## aro4 – Phospho-2-dehydro-3-deoxyheptonate aldolase, tyrosine-inhibited, Schizosaccharomyces pombe

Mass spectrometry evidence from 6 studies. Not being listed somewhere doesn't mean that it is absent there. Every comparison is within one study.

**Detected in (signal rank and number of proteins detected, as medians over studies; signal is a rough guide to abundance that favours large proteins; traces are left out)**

• cultured cells | no. 130 of 1800 (4 studies, 61 to 180)

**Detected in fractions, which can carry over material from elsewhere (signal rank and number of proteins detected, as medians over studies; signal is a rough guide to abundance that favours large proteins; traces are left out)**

• cultured cells, culture medium | no. 320 of 2800 (1 study)

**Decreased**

• phosphate-free medium for 4 h vs before starvation, in Schizosaccharomyces pombe whole-cell lysates: 1.5-fold
• phosphate-free medium for 8 h vs before starvation, in Schizosaccharomyces pombe whole-cell lysates: 2.7-fold
• phosphate-free medium for 12 h vs before starvation, in Schizosaccharomyces pombe whole-cell lysates: 3.8-fold
• phosphate-free medium for 24 h vs before starvation, in Schizosaccharomyces pombe whole-cell lysates: 5.9-fold